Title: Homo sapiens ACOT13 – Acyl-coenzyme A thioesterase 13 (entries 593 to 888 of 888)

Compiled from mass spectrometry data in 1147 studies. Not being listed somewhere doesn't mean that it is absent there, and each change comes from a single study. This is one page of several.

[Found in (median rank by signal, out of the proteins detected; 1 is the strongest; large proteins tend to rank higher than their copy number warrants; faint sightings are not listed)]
  SK-N-SH cells (Homo sapiens with Japanese encephalitis virus)  #2200 of 3200 (1 study)
  bone marrow mesenchymal stem cells  #2500 of 4000 (1 study)
  luminal progenitor cells  #3000 of 5800 (1 study)
  P12-ICHIKAWA cells  #2300 of 3300 (1 study)
  RC-K8 cells  #3500 of 7800 (1 study)
  A549-hACE2 cells  #3200 of 6700 (1 study)
  THP-1 cells (Homo sapiens with Semliki Forest virus)  #2800 of 4900 (1 study)
  bronchial epithelial cells (Homo sapiens with Severe acute respiratory syndrome-related coronavirus)  #2900 of 5400 (1 study)
  HPNE cells  #2800 of 4900 (1 study)
  Ewing sarcoma cells  #3400 of 7300 (1 study)
  BeWo b30 cells  #2500 of 4000 (1 study)
  ME-1 cells  #3000 of 5800 (1 study)
  synovial fibroblasts  #3100 of 6000 (1 study)
  SIG-M5 cells  #3100 of 5800 (1 study)
  dermal lymphatic endothelial cells  #2700 of 4600 (1 study)
  BT-549 cells  #3100 of 5900 (4 studies, 1300 to 4600)
  MRC-5 cells  #3100 of 5900 (1 study)
  HUVEC-CS cells  #3100 of 5900 (1 study)
  urinary bladder  #2800 of 4600 (1 study)
  cervical squamous cell carcinoma cells  #3200 of 6300 (1 study)
  Panc 10.05 cells  #3000 of 5500 (1 study)
  A549-hACE2 cells (Homo sapiens with Severe acute respiratory syndrome coronavirus 2)  #3300 of 6700 (1 study)
  T2 cells  #2800 of 4700 (1 study)
  urothelial cells  #3600 of 7500 (1 study)
  Mast97 cells  #3900 of 8700 (1 study)
  MRC-5 cells (Homo sapiens with Simian adenovirus Y25 with Severe acute respiratory syndrome coronavirus 2)  #3200 of 5900 (1 study)
  UM-UC-3 cells  #3000 of 5200 (1 study)
  nasal mucosa  #2600 of 4000 (1 study)
  bronchial epithelial cells (Homo sapiens with Severe acute respiratory syndrome coronavirus 2)  #3100 of 5400 (1 study)
  urothelial cells (Homo sapiens with BK polyomavirus)  #3600 of 7500 (1 study)
  N/TERT keratinocytes  #2900 of 4700 (1 study)
  RPE1 cells  #2800 of 4600 (3 studies, 2000 to 3000)
  NB4 cells  #3300 of 6000 (1 study)
  MKL-1 cells (Homo sapiens with Merkel cell polyomavirus)  #2700 of 3900 (1 study)
  HFFF2 cells (Homo sapiens with Human betaherpesvirus 5)  #3500 of 6800 (1 study)
  cancer cell lines  #3600 of 6900 (2 studies)
  CD4+CCR6+ T cells  #3000 of 5000 (1 study)
  OCI-AML5 cells  #3300 of 5900 (1 study)
  SNU-C5 cells (Homo sapiens with Escherichia coli)  #4100 of 9100 (1 study)
  naive pluripotent stem cells  #2800 of 4300 (1 study)
  MCF7 and T47D cells  #3800 of 7400 (1 study)
  skull bone marrow  #2900 of 4300 (1 study)
  kidney tubular epithelial cells  #4200 of 9200 (1 study)
  iPSC-derived neural cells  #4000 of 8300 (1 study)
  HFFF-TERT fibroblasts  #3700 of 6900 (2 studies, 2500 to 4800)
  KM12 cells  #3600 of 6700 (1 study)
  HFFF-TERT fibroblasts (Homo sapiens with Vaccinia virus)  #3700 of 6900 (2 studies, 2700 to 4700)
  SNU-C5 cells  #4000 of 8000 (1 study)
  RS4;11 cells  #3400 of 5800 (1 study)
  HCCLM3 cells  #3400 of 5800 (1 study)
  foreskin fibroblasts  #3300 of 5100 (2 studies, 1600 to 5000)
  ML-2 cells  #3500 of 5800 (1 study)
  MDA-MB-231-LM2 cells  #3500 of 5600 (1 study)
  vertebra bone marrow  #3400 of 5400 (1 study)
  HFFF2 cells  #3800 of 6700 (1 study)
  NT2-D1 cells  #3200 of 4800 (1 study)
  iPSC-derived myoblasts  #3500 of 5700 (1 study)
  BJ-5ta cells  #3800 of 6400 (1 study)
  colorectal cancer organoids  #3700 of 6200 (3 studies, 540 to 4300)
  testis  #3600 of 5700 (1 study)
  BT-20 cells  #3700 of 6000 (2 studies, 2800 to 4600)
  SNU-423 cells  #3900 of 6600 (1 study)
  midbrain organoids  #3900 of 6300 (1 study)
  ARPE-19 cells  #3900 of 6600 (2 studies, 2700 to 5200)
  MAST109 cells  #4600 of 8700 (1 study)
  NALM-6 cells  #4500 of 8100 (1 study)
  GSC456 glioblastoma stem cells  #4200 of 7000 (1 study)
  iPSC-derived neuronal cells  #4400 of 7600 (1 study)
  GP2d cells  #4100 of 6200 (1 study)
  OCI-Ly1 cells  #4700 of 7900 (1 study)
  LS1034 cells  #4700 of 7900 (1 study)
  1BR3-hTERT cells  #4600 of 7400 (1 study)
  osteoblasts  #4600 of 7100 (1 study)
  SW1990 cells  #4600 of 7000 (1 study)
  embryoid bodies  #4700 of 7200 (1 study)
  renal proximal tubular epithelial cells  #4900 of 7500 (1 study)
  THP-1 macrophages (Homo sapiens with Vaccinia virus)  #4800 of 7200 (1 study)
  renal proximal tubular epithelial cells (Homo sapiens with BK polyomavirus)  #4900 of 7500 (1 study)
  D283 Med cells  #5800 of 9600 (1 study)
  KBM-7 cells  #5300 of 7500 (1 study)

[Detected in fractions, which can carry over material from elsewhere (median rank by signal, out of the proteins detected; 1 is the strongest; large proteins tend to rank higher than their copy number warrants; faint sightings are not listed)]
  K562 cells, mitochondria soluble fraction  #46 of 2200 (1 study)
  liver, mitochondria  #43 of 520 (1 study)
  U2OS cells, mitochondrial membranes  #150 of 3600 (1 study)
  HEK293F cells, microsomes  #160 of 3500 (1 study)
  HEK293T cells, mitochondria  #160 of 2800 (3 studies, 120 to 440)
  IMR-90 cells, soluble fraction  #340 of 7100 (1 study)
  substantia nigra, neuromelanin granules  #180 of 1800 (1 study)
  liver, low-speed pellet  #270 of 3600 (1 study)
  substantia nigra, synaptosomes  #150 of 1100 (1 study)
  angular gyrus, Sarkosyl-soluble fraction  #320 of 4000 (1 study)
  liver, S9 fraction  #170 of 850 (1 study)
  induced pluripotent stem cells, mitochondria-enriched membranes  #350 of 3300 (1 study)
  spinal cord, synaptoneurosomes  #540 of 5500 (1 study)
  liver, RIPA-soluble fraction  #350 of 2200 (1 study)
  HEK293F cells, cytoplasm  #600 of 5700 (1 study)
  MDA-MB-231 cells, nucleus  #540 of 4600 (1 study)
  liver, RIPA-insoluble fraction  #330 of 1600 (1 study)
  brain white matter, myelin  #600 of 4600 (1 study)
  U2OS cells, mitochondria-enriched membranes  #620 of 3900 (1 study)
  foreskin fibroblasts, cytoplasm  #780 of 5900 (1 study)
  liver, microsomes  #640 of 3800 (1 study)
  umbilical vein endothelial cells, mitochondria  #570 of 2900 (1 study)
  frontal cortex, aggregate-depleted supernatant  #430 of 1500 (1 study)
  HEK293 cells, nucleoplasm  #670 of 3400 (1 study)
  K562 cells, mitochondria insoluble fraction  #610 of 2700 (1 study)
  HEK293 cells, mitochondria  #650 of 2900 (5 studies, 230 to 820)
  angular gyrus, sarkosyl-insoluble fraction  #770 of 4000 (1 study)
  myeloma plasma cells, cell surface  #560 of 2000 (1 study)
  MCF7 cells, membrane and organelle fraction  #530 of 1800 (1 study)
  LNCaP cells, extracellular vesicles  #800 of 3800 (1 study)
  MDA-MB-231 cells, membranes  #850 of 4300 (1 study)
  kidney organoids, cellular fraction  #840 of 4100 (1 study)
  MOLM-13 cells, mitochondria  #600 of 2100 (1 study)
  virions (Zaire ebolavirus with Homo sapiens)  #770 of 3300 (1 study)
  white matter, extracellular vesicles  #810 of 3500 (1 study)
  fibroblasts, mitochondria  #690 of 2300 (1 study)
  HCT116 cells, nucleus  #1000 of 4700 (1 study)
  K562 cells, mitochondria  #880 of 3100 (1 study)
  glioblastoma cells, mitochondria-associated membranes  #1400 of 7500 (1 study)
  A549 cells, late endosomes (Homo sapiens with Influenza A virus)  #1500 of 7200 (1 study)
  hippocampus, lysis buffer extract  #1200 of 4300 (1 study)
  engineered vascular tissue, ECM-enriched extract (guanidine)  #1800 of 7800 (1 study)
  SW480 cells, culture medium  #1500 of 5100 (1 study)
  engineered vascular tissue, soluble extract  #2100 of 8100 (1 study)

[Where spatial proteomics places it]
  mitochondrion  U2OS cells, NCI-H2009 cells, Flp-In 293 cells, MRC-5 cells, fibroblasts, HFFF2 cells, liver, HEK293 cells, SGBS adipocytes, THP-1 cells, iNeurons, iPSC-CMs, A549 cells

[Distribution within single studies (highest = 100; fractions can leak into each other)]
  HCC1419 cells 100, CAL-51 cells 67, T47D cells 63, MCF7 cells 62, down to BT-20 cells 38
  hepatocytes 100, Kupffer cells 6, hepatic stellate cells 4, liver sinusoidal endothelial cells 3
  HT-29 cells 100, induced pluripotent stem cells 54, RKO cells 19
  Caki-2 cells 100, ECRF24 cells 60, A-498 cells 43, ACHN cells 37
  T47D cells 100, HCC1937 cells 63, MDA-MB-415 cells 54, MCF7 cells 27, down to BT-20 cells 1
  MOLM-13 cells 100, MM1 cells 99, MM6 cells 94, SKM-1 cells 91, down to THP-1 cells 20
  COR-L24 cells 100, KYSE-270 cells 86, TT cells 76, SU.86.86 cells 40
  PLC/PRF/5 cells 100, Hep3B cells 84, HuH-1 cells 52, SNU-182 cells 48, down to SNU-387 cells 16
  NCI-H2030 cells 100, K562 cells 53, Jurkat cells 42, MCF7 cells 40, down to A431 cells 14
  Panc 10.05 cells 100, AsPC-1 cells 81, MIA PaCa-2 cells 48, SW1990 cells 39, down to HPAC cells 30
  PLC/PRF/5 cells 100, Hep3B cells 85, HuH-1 cells 52, SNU-182 cells 48, down to SNU-387 cells 16
  CaOV3 cells 100, A2780 cells 63, OVSAHO cells 55, IGROV1 cells 54, down to ES-2 cells 30
  fractions of neural stem cells: cytosol 100, whole 82, nucleus 35
  BT-549 cells 100, MCF10A cells 99, MDA-MB-231 cells 37
  fractions of MDA-MB-231 cells: motile vesicles 100, blebbisomes 57, large extracellular vesicles 24, small extracellular vesicles 5

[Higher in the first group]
  22Rv1 prostate cancer cells vs benign RWPE-1 cells, both in MEM [human 22Rv1 prostate cancer cells vs human RWPE-1 benign prostate epithelial cells]: 1.7× (n=3)
  dBET6-resistant vs parental [human A1847 ovarian cancer cells]: 1.6× (n=4)
  thalidomide-degrader-resistant vs parental [human A1847 ovarian cancer cells]: 1.8× (n=4)
  covalent PIN1 inhibitor CL41 vs DMSO [cultured human cells]: 1.4× (n=2)
  covalent PIN1 inhibitor CL71 vs DMSO [cultured human cells]: 1.4× (n=2)
  conversion into adipocyte-like cells vs non-converted fibroblasts [normal human dermal fibroblasts cultured in vitro]: 1.7× (n=6)
  30 days of differentiation vs undifferentiated stem cells [human neocortex-derived neuroepithelial stem cell cultures]: 2.8× (n=3)
  60 days of differentiation vs undifferentiated stem cells [human neocortex-derived neuroepithelial stem cell cultures]: 5.3× (n=3)
  90 days of differentiation vs undifferentiated stem cells [human neocortex-derived neuroepithelial stem cell cultures]: 5.2× (n=3)
  120 days of differentiation vs undifferentiated stem cells [human neocortex-derived neuroepithelial stem cell cultures]: 7.1× (n=2)
  rosiglitazone vs solvent control [adipocytes differentiated in culture from stromal vascular fraction cells of human subcutaneous adipose tissue]: 3.1× (n=7)
  5 µM FRB44 vs untreated [patient-derived GNS166 glioma stem cells cultured as adherent neural stem cell cultures]: 1.9× (n=4)
  5 µM FRB56 vs untreated [patient-derived GNS166 glioma stem cells cultured as adherent neural stem cell cultures]: 2.3× (n=4)
  40 µM berberine vs DMSO control [human HCT116 colon cancer cells]: 2.1× (n=3, technical repeats)
  MRPS27 knockout vs wild type [human HEK293 cells]: 2× (n=4)
  HCMV infection (48 h) vs mock, in wild-type cells [human HFF-1 foreskin fibroblasts]: 1.6× (n=4)
  HCMV infection (72 h) vs mock, in ZAP knockout cells [human HFF-1 foreskin fibroblasts]: 1.6× (n=4)
  narciclasine (24 h) vs DMSO [human HMC3 microglial cells]: 2.2× (n=3)
  Torin2 (24 h) vs DMSO [human HMC3 microglial cells]: 2.3× (n=3)
  PSTK knockout vs wild type [human HT-1080 cells]: 1.7× (n=5)
  PSTK knockout vs wild type, both treated with BSO [human HT-1080 cells]: 1.6× (n=5)
  PHD2 and GSTP1 double knockout vs control [human HT29 colorectal cancer cells]: 1.7× (n=3)
  day 7 vs day 0 of differentiation [human imBMEP-A immortalized bone marrow erythroid progenitor cells]: 3× (n=8)
  replicative senescent vs proliferative [NP-40-insoluble fraction of human IMR90 lung fibroblasts]: 1.7× (n=4)
  replicative senescent vs proliferative, both ATP-supplemented [NP-40-soluble fraction of human IMR90 lung fibroblasts]: 1.6× (n=4)
  Inflachromene (5 days) vs untreated [proliferative early-passage human IMR90 lung fibroblasts]: 2.3× (n=3)
  serum starvation (0.01% FBS, 1 day) vs complete medium [proliferative early-passage human IMR90 lung fibroblasts]: 1.8× (n=3)
  induced hepatocytes vs iPSCs, both control [induced hepatocytes differentiated from human iPSCs in culture vs human induced pluripotent stem cells]: 3.6× (n=5)
  day 8 vs day 0 of neuronal differentiation [H9 human embryonic stem cells differentiating into induced neurons by NGN2 induction]: 1.4× (n=2)
  day 10 vs day 0 of neuronal differentiation [H9 human embryonic stem cells differentiating into induced neurons by NGN2 induction]: 1.5× (n=2)
  day 12 vs day 0 of neuronal differentiation [H9 human embryonic stem cells differentiating into induced neurons by NGN2 induction]: 1.4× (n=2)
  ATG12 knockout vs wild type [day-12 induced neurons derived from human H9 embryonic stem cells]: 1.4× (n=3)
  day 14 of neuronal induction vs undifferentiated iPSCs [human iPSC-derived cells carrying doxycycline-inducible NGN2, cultured feeder-free]: 1.5× (n=3)
  aneurysm tissue without thrombus vs control aorta [infrarenal abdominal aorta tissue from human adults]: 1.7× (n=5)
  JC polyomavirus infection (day 14) vs mock infection [small extracellular vesicles from the supernatant of human iPSC-derived astrocytes]: 1.7× (n=4)
  JC polyomavirus infection (day 21) vs mock infection [small extracellular vesicles from the supernatant of human iPSC-derived astrocytes]: 1.8× (n=4)
  JC polyomavirus infection (day 28) vs mock infection [small extracellular vesicles from the supernatant of human iPSC-derived astrocytes]: 1.7× (n=4)
  day 60 vs day 5 of maturation, wild type [human iPSC-derived cardiomyocytes]: 8.9× (n=3)
  day 60 vs day 5 of maturation, cTnC D65A mutant [human iPSC-derived cardiomyocytes]: 10× (n=3)
  day 13 of differentiation vs day 0 iPSCs [human Ff-I01 iPSCs differentiated into hepatocyte-like cells in 2D culture]: 1.6× (n=3)
  day 17 of differentiation vs day 0 iPSCs [human Ff-I01 iPSCs differentiated into hepatocyte-like cells in 2D culture]: 5.6× (n=2)
  day 21 of differentiation vs day 0 iPSCs [human Ff-I01 iPSCs differentiated into hepatocyte-like cells in 2D culture]: 4.6× (n=3)
  PMA vs untreated, in SNORD91A-inactivated cells [human K562 cells with SNORD91A gene inactivated]: 1.6× (n=4)
  differentiation day 2 (48 h) vs proliferating myoblasts (day -1) [immortalized human KM155C25 skeletal muscle satellite cells]: 1.4× (n=3)
  differentiation day 3 (72 h) vs proliferating myoblasts (day -1) [immortalized human KM155C25 skeletal muscle satellite cells]: 1.4× (n=3)
  differentiation day 4 (96 h) vs proliferating myoblasts (day -1) [immortalized human KM155C25 skeletal muscle satellite cells]: 1.5× (n=3)
  hepatocellular carcinoma vs intrahepatic cholangiocarcinoma on normal liver [fresh-frozen tumour tissue from patients with liver or bile duct cancers]: 3.3× (n=6)
  LNCaP prostate cancer cells vs benign RWPE-1 cells, both in MEM [human LNCaP prostate cancer cells vs human RWPE-1 benign prostate epithelial cells]: 2.5× (n=3)
  compound T (48 h) vs DMSO [human LNCaP cells]: 1.6× (n=3)
  day 15 of differentiation vs day 0, wild type [human LUHMES cells differentiated towards neurons in culture]: 2.9× (n=3)
  M1 macrophages vs monocytes [monocyte-derived myeloid cells from healthy human blood donors vs monocytes from healthy human blood donors]: 3.6× (n=3)
  M2 macrophages vs monocytes [monocyte-derived myeloid cells from healthy human blood donors vs monocytes from healthy human blood donors]: 3.8× (n=3)
  palbociclib (7 days) vs DMSO, in serum-containing medium [human MDA-MB-231 breast cancer cells]: 1.4× (n=2)
  palbociclib (7 days) vs DMSO, serum-free medium for the last 24 h [human MDA-MB-231 breast cancer cells]: 1.5× (n=3)
  formalin-fixed paraffin-embedded vs fresh frozen preservation [WHO grade I meningioma tumour tissue from patients]: 1.8× (n=8)
  doxycycline-induced EWSR1-FLI1 knockdown vs untreated [human MHH-ES-1 Ewing sarcoma cells with doxycycline-inducible EWSR1-FLI1 shRNA]: 2.1× (n=3)
  E14 (1 µM, 18 h) vs DMSO [human MM.1S multiple myeloma cells]: 2.3× (n=4)
  100 nM crenolanib vs DMSO control [human MOLM-14 acute myeloid leukemia cells]: 1.4× (n=3)
  crenolanib plus HPI-1 combination vs DMSO control [human MOLM-14 acute myeloid leukemia cells]: 1.3× (n=3)
  day 10 vs day 1 of differentiation, with IGF1 [primary human myotubes differentiated in culture from skeletal muscle myoblasts in serum-free medium]: 2× (n=4)
  wheldone (1 µM, 24 h) vs DMSO [human OV231 ovarian cancer cells]: 1.5× (n=3)
  RMC-7977 (168 h) vs DMSO [human PANC-1 pancreatic cancer cells]: 1.7× (n=3)
  day 59 duct-like organoids vs day 13 pancreatic progenitors [pancreatic cells differentiated in vitro from human embryonic stem cell line HUES8]: 2× (n=3)
  500 nM brequinar (7 days) vs DMSO [human PaTu-8902 pancreatic cancer cells]: 1.5× (n=3)
  5 uM brequinar (7 days) vs DMSO [human PaTu-8902 pancreatic cancer cells]: 1.6× (n=3)
  PC3 prostate cancer cells vs benign RWPE-1 cells, both in MEM [human PC3 prostate cancer cells vs human RWPE-1 benign prostate epithelial cells]: 1.7× (n=3)
  day 8 vs day 0 of neuronal induction, 2D culture [human ReNcell neural stem cells differentiated into neurons]: 2.1× (n=2)
  day 18 vs day 0 of neuronal induction, 2D culture [human ReNcell neural stem cells differentiated into neurons]: 3.4× (n=2)
  day 3 vs day 0 of neuronal induction, 3D culture [human ReNcell neural stem cells differentiated into neurons]: 1.7× (n=2)
  day 8 vs day 0 of neuronal induction, 3D culture [human ReNcell neural stem cells differentiated into neurons]: 1.9× (n=2)
  day 18 vs day 0 of neuronal induction, 3D culture [human ReNcell neural stem cells differentiated into neurons]: 2× (n=2)
  retinoic acid (7 days) vs vehicle [human SH-SY5Y neuroblastoma cells]: 1.9× (n=3)
  retinoic acid in 10% FBS for 6 days vs undifferentiated [human SH-SY5Y neuroblastoma cells]: 1.9× (n=3)
  retinoic acid then retinoic acid plus TPA in 10% FBS for 6 days vs undifferentiated [human SH-SY5Y neuroblastoma cells]: 1.7× (n=3)
  retinoic acid in 3% FBS for 6 days vs undifferentiated [human SH-SY5Y neuroblastoma cells]: 1.6× (n=3)
  retinoic acid then retinoic acid plus TPA in 3% FBS for 6 days vs undifferentiated [human SH-SY5Y neuroblastoma cells]: 1.6× (n=3)
  differentiation for 10 days vs undifferentiated, wild type [human SH-SY5Y neuroblastoma cells]: 2.1× (n=3)
  long-term endurance training vs untrained, in women [vastus lateralis skeletal muscle of adult women]: 1.4× (n=8)
  CDS2 knockout vs control sgRNA [human SK-MEL-2 melanoma cells]: 1.5× (n=4)
  hypoxia vs normoxia, both at pH 7.4 [human SW1222 colorectal cancer cells]: 1.8× (n=3)
  hypoxia vs normoxia, both at pH 6.4 [human SW1222 colorectal cancer cells]: 1.5× (n=3)
  chronic vs acute stimulation at day 8 [in vitro stimulated primary human T cells]: 1.7× (n=3)
  MVA infection (12 h) vs mock-infected (12 h) [PMA-differentiated human THP-1 macrophages]: 1.3× (n=2)
  MVA infection with cytosine arabinoside (12 h) vs mock-infected (12 h) [PMA-differentiated human THP-1 macrophages]: 1.3× (n=2)
  PMA-differentiated M0 macrophages vs undifferentiated THP-1 monocytes [PMA-differentiated human THP-1 macrophages vs human THP-1 cells]: 1.9× (n=3)
  DON plus prostratin vs untreated [human U937 promonocytic cells]: 1.4× (n=3)
  TBXT-inhibiting DARPin D4 vs control DARPin E3_5, both with IGFBP3 knockout [human UM-Chor1 chordoma cells expressing Cas9]: 1.5× (n=3)
  TA shRNA knockdown vs no knockdown, both with doxycycline for 9 days [human WaGa Merkel cell carcinoma cells]: 2.2× (n=3)
  TA shRNA knockdown vs wild type (10 days) [human WaGa Merkel cell carcinoma cells]: 2× (n=3)

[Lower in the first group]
  term vs second trimester gestation [extracellular vesicles isolated from human amniotic fluid]: 2.2× (n=6)
  ulcerative colitis affected area vs control [ascending colon biopsies from pediatric patients]: 2.4× (n=30)
  EBV infection (2 days) vs uninfected [primary B cells isolated from human peripheral blood and cultured]: 1.4× (n=3)
  EBV infection (4 days) vs uninfected [primary B cells isolated from human peripheral blood and cultured]: 1.5× (n=3)
  7 days storage vs immediate processing, citrate tube [large extracellular vesicles isolated from blood plasma of healthy adults]: quantified only in Citrate 0 d (n=3)
  hESC-macrophage engraftment vs no macrophages, day 14 [engineered cardiac microtissues from human embryonic stem cell-derived cardiomyocytes and fibroblasts]: 1.7× (n=9)
  day 43 vs day 0 of differentiation [human cerebral organoids derived from stem cells]: 1.4× (n=4)
  day 70 vs day 0 of differentiation [human cerebral organoids derived from stem cells]: 1.4× (n=4)
  embryoid bodies vs iPSCs [embryoid bodies differentiated from human hi12 iPSCs vs human hi12 induced pluripotent stem cells]: 1.6× (n=3)
  IFNα2a vs untreated, in USP18 knockout [human HAP1 cells]: quantified only in KO (n=3)
  doxycycline-induced wild-type SPG7 vs uninduced (DMSO) [human HEK cells with inducible His-tagged SPG7]: 1.6× (n=5)
  HNF4A DNA-binding domain deletion vs wild type, at day 9 [hepatic progenitor cells (day 9 of differentiation) derived from human embryonic stem cells]: 2.1× (n=4)
  HNF4A DNA-binding domain deletion vs wild type, at day 16 [immature hepatocytes (day 16 of differentiation) derived from human embryonic stem cells]: 3× (n=4)
  25 µM mitragynine (24 h) vs DMSO vehicle [human HT-29 colorectal adenocarcinoma cells]: 1.5× (n=5)
  50 µM mitragynine (24 h) vs DMSO vehicle [human HT-29 colorectal adenocarcinoma cells]: 1.8× (n=5)
  Ngn2-induced neurons (18 days) vs hiPSCs [human hiPSC-derived Ngn2-induced neurons vs human hiPSCs]: 6.2× (n=2)
  day 3 vs day 0 of doxycycline-induced NGN3 differentiation [human NGN3-inducible iPSC-derived neurons (NGN3m line) differentiated in culture]: 1.6× (n=3)
  day 4 of differentiation vs day 0 iPSCs [human Ff-I01 iPSCs differentiated into hepatocyte-like cells in 2D culture]: 1.6× (n=2)
  chromophobe renal cell carcinoma tumour vs adjacent healthy kidney tissue [adjacent non-tumour kidney tissue from patients with chromophobe renal cell carcinoma]: 3.2× (n=10)
  diabetic kidney disease vs non-diseased kidney [formalin-fixed paraffin-embedded kidney explant tissue from humans]: 1.8× (n=5)
  day 34 vs day 22 of differentiation [kidney organoids differentiated from human induced pluripotent stem cells]: 2.3× (n=3)
  hepatocellular carcinoma tumor vs adjacent non-tumor tissue [liver tissue from patients with hepatocellular carcinoma]: 3.5× (n=124)
  lymphocyte-rich hepatocellular carcinoma vs adjacent normal tissue [formalin-fixed paraffin-embedded liver tissue from patients with hepatocellular carcinoma]: 4.8× (n=13)
  severe alcohol-related hepatitis vs healthy liver [RIPA-soluble protein fraction of human liver tissue]: 3.3× (n=11)
  alcohol-related cirrhosis vs healthy liver [RIPA-soluble protein fraction of human liver tissue]: 2.1× (n=11)
  severe alcohol-related hepatitis vs alcohol-related cirrhosis [RIPA-soluble protein fraction of human liver tissue]: 1.6× (n=12)
  severe alcohol-related hepatitis vs healthy liver [RIPA-insoluble protein fraction of human liver tissue]: 3.4× (n=11)
  severe alcohol-related hepatitis vs alcohol-related cirrhosis [RIPA-insoluble protein fraction of human liver tissue]: 2.3× (n=11)
  TR-57 (150 nM, 48 h) vs DMSO vehicle [human MDA-MB-231 triple-negative breast cancer cells]: 1.9× (n=11)
  MDA-MB-231 triple-negative breast cancer cells vs non-tumorigenic MCF-10A cells [human MDA-MB-231 breast cancer cells vs human MCF-10A breast epithelial cells]: 2.7× (n=9)
  pancreatic ductal adenocarcinoma vs normal [formalin-fixed paraffin-embedded pancreas tissue from people]: 2.3× (n=9)
  48 h after enzymatic dissociation vs undissociated monolayer [human induced pluripotent stem cell-derived retinal pigment epithelium monolayers]: 1.3× (n=3)
  palbociclib alone (enlarged) vs palbociclib plus Torin1 for 6 days [human RPE1 cells arrested in G1 with palbociclib]: 1.5× (n=3)
  periprosthetic joint infection vs non-infectious arthroplasty failure [sonicate fluid from arthroplasty components removed at revision surgery from people]: 2.3× (n=24)
  4 days vs 0 min of differentiation [human pluripotent stem cells differentiating into cerebral organoids]: 1.4× (n=4)
  8 days vs 0 min of differentiation [human pluripotent stem cells differentiating into cerebral organoids]: 1.3× (n=4)
  2% DMSO vs N2B27 medium without DMSO [human naive pluripotent stem cells differentiated in 2D culture toward trophectoderm]: 1.7×

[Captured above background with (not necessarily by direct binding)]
  PHB2-BirA*-Flag pull-down vs BirA*-Flag alone [streptavidin pull-downs from human cultured cells expressing BirA*-Flag fusions]: 21× (n=3)
  anti-SSBP1 antibody vs control IgG [antibody-guided proximity-labeling pull-downs from human HEK293T cells]: quantified only in SSBP1 antibody (n=3)
  anti-TBX5 pull-down vs control [anti-TBX5 pull-downs from nuclear extracts of human iPSC-derived cardiac progenitors]: quantified only in TBX5 (n=3)
  surface-biotinylated capture vs control capture, hypoxia [streptavidin pull-downs from patient-derived glioblastoma culture U3017MG]: quantified only in Surface hypoxia (n=3)
  endocytosed biotinylated capture vs control capture, hypoxia [streptavidin pull-downs from patient-derived glioblastoma culture U3017MG]: quantified only in Endocytosed hypoxia (n=3)
  3D spheres enriched for cancer stem cells vs adherent 2D culture [primary high-grade serous ovarian cancer cells derived from patient ascites and cultured ex vivo]: 2× (n=10)
  OB-b3 probe vs parent compound OB-b alone [streptavidin-type (NeutrAvidin) enrichment of probe-labelled proteins from human SJSA-1 cells]: quantified only in probe (n=4)

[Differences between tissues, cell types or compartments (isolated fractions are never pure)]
  late vs early endosomes, infected without amphotericin B [Homo sapiens A549 cells]: 2.1× higher (n=3)
  membrane/organelle fraction vs cytosol, resting cells [Homo sapiens CD4+ T cells]: 4.7× higher (n=3)
  cultured fibroblasts vs cultured keratinocytes [Homo sapiens]: 4× lower (n=5)
  fibroblasts vs iPSCs [Homo sapiens]: 1.8× lower (n=3)
  foreskin fibroblasts vs HS980 embryonic stem cells [Homo sapiens]: 1.5× lower (n=3)
  immortalized HCMEC/D3 cells vs primary HBMVEC [Homo sapiens]: 1.7× lower (n=3)
  HCT116 vs HCT15 cells, both with BSA vehicle [Homo sapiens]: 3.2× higher (n=6)
  nuclear fraction vs cytoplasmic fraction [Homo sapiens HEK293F cells]: 9.4× lower (n=4)
  hepatic stellate cells vs hepatocytes [Homo sapiens]: 21× lower (n=3)
  HT-29 cells vs iPSCs [Homo sapiens]: 1.8× higher (n=3)
  neurites vs somata, wild-type ZNF804A [Homo sapiens iPSC-derived cortical neurons]: 1.6× lower (n=5)
  KURAMOCHI vs CAOV3 cells [Homo sapiens]: 2.6× lower (n=6)
  liver sinusoidal endothelial cells vs hepatocytes [Homo sapiens]: 32× lower (n=3)
  MCF-7 vs HEK293 cells [Homo sapiens]: 1.8× higher (n=3)
  MoVes vs small EVs [extracellular vesicles from human MDA-MB-231 breast cancer cells]: 18× higher (n=3)
  nucleus vs whole cell input [human neural stem cells]: 2.3× lower (n=4)
  nucleus vs cytosol [human neural stem cells]: 2.8× lower (n=4)
  hSYN1::dTomato+ neurons vs SOX2::EGFP+ progenitors at day 60 [Homo sapiens]: 1.7× higher (n=3)
  hSYN1::dTomato+ neurons vs SOX2::EGFP+ progenitors at day 90 [Homo sapiens]: 1.7× higher (n=3)
  hSYN1::dTomato+ neurons vs SOX2::EGFP+ progenitors at day 120 [Homo sapiens]: 1.3× higher (n=3)
  ductal organoids vs exocrine tissue [Homo sapiens]: quantified only in Ductal organoids (n=2)
  skull vs pelvis [Homo sapiens]: 1.8× higher (n=15)
  whole adipose tissue vs stromal vascular fraction [Homo sapiens]: 1.5× higher (n=7)